# ST13 (ST13 Hsp70 interacting protein) in Chlorocebus sabaeus [A0A0D9R0N8]

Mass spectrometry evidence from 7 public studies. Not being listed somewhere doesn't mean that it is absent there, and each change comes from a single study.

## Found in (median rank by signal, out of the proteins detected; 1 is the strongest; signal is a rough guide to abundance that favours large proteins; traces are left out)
• Vero E6 cells  rank 270 of 5100 (2 studies, 230 to 300)
• Vero E6 cells (Chlorocebus sabaeus with Severe acute respiratory syndrome coronavirus 2)  rank 210 of 2900 (6 studies, 130 to 490)
• COS-7 cells  rank 510 of 7900 (1 study)